== Myxococcus xanthus MXAN_4815 – Ribosome hibernation promoting factor ==

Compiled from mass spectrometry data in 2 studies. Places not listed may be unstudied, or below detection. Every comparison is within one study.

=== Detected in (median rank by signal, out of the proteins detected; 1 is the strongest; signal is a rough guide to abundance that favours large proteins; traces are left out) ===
cultured cells — #1400 of 4500 (2 studies, 1100 to 1800)

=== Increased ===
mitomycin C (5 h) vs untreated [exponentially growing suspension cultures of Myxococcus xanthus DK1622 in CTT medium]: 1.8× (n=4)
ddiA deletion vs wild type [exponentially growing suspension cultures of Myxococcus xanthus DK1622 in CTT medium]: 1.5× (n=4)
ddiA deletion vs wild type, both treated with mitomycin C for 5 h [exponentially growing suspension cultures of Myxococcus xanthus DK1622 in CTT medium]: 2.1× (n=4)